BT_1634 (Putative aminoglycoside phosphotransferase) in Bacteroides thetaiotaomicron

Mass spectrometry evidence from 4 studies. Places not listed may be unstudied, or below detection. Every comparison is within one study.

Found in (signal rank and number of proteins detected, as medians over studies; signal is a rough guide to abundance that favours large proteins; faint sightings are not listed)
cultured cells  rank 1000 of 1900 (4 studies, 800 to 1300)
cultured cells (Bacteroides thetaiotaomicron with Agathobacter rectalis)  rank 1300 of 2000 (1 study)

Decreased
rokA (glucokinase) deletion vs wild type, in whole cells of Bacteroides thetaiotaomicron VPI-5482: 1.8x (n=5)